## BT_1328 – DUF3078 domain-containing protein, Bacteroides thetaiotaomicron

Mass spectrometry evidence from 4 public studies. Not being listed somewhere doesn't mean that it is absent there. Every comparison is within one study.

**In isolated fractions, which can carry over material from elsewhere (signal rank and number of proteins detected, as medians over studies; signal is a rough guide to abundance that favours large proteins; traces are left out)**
• cultured cells, membranes | #380 of 3200 (1 study)

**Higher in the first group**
• egg-white protein vs glucose as sole carbon source — Bacteroides thetaiotaomicron VPI-5482 cultures in minimal medium — 4.3-fold (n=3)
• mucin vs glucose as sole carbon source — Bacteroides thetaiotaomicron VPI-5482 cultures in minimal medium — 3.6-fold (n=3)
• soy protein vs glucose as sole carbon source — Bacteroides thetaiotaomicron VPI-5482 cultures in minimal medium — 2.9-fold (n=3)
• glucose-6-phosphate dehydrogenase (BT1221) deletion vs wild type — outer membrane vesicles from cultures of Bacteroides thetaiotaomicron VPI-5482 — 3.3-fold (n=5)
• BT1221 (G6PDH) deletion vs wild type — whole cells of Bacteroides thetaiotaomicron VPI-5482 — 2.6-fold (n=6)
• rokA (glucokinase) deletion vs wild type — whole cells of Bacteroides thetaiotaomicron VPI-5482 — 1.8-fold (n=5)
• rokA deletion in ppGpp0 background vs ppGpp0 alone — whole cells of Bacteroides thetaiotaomicron VPI-5482 — 1.9-fold (n=6)